**CHLRE_13g577100v5, Acyl carrier protein, Chlamydomonas reinhardtii**

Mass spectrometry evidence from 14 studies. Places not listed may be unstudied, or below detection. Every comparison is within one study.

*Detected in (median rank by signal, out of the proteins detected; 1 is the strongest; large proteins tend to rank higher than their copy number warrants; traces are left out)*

- cultured cells: rank 190 of 2600 (11 studies, middle half 140 to 410)

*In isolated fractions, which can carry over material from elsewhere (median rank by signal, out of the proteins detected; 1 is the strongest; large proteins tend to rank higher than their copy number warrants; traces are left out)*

- culture medium: rank 24 of 450 (1 study)
- cultured cells, thylakoids: rank 340 of 2200 (1 study)

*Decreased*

- very low CO2 (24 h) vs high CO2, in wild type — Chlamydomonas reinhardtii CC-4349 cells grown photoautotrophically — 1.7× (n=6)

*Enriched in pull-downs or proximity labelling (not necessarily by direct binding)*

- uL5c-HA pull-down vs untagged control, both at 25 °C — anti-HA pull-downs of plastid ribosomes (uL5c-HA) from Chlamydomonas reinhardtii CC-1690 cells vs anti-HA pull-downs from Chlamydomonas reinhardtii CC-1690 cells without HA-tagged protein — quantified only in L5-HA 25C (n=3)
- uL5c-HA pull-down vs untagged control, both after 15 min at 40 °C — anti-HA pull-downs of plastid ribosomes (uL5c-HA) from Chlamydomonas reinhardtii CC-1690 cells vs anti-HA pull-downs from Chlamydomonas reinhardtii CC-1690 cells without HA-tagged protein — quantified only in L5-HA 15 min heat (n=3)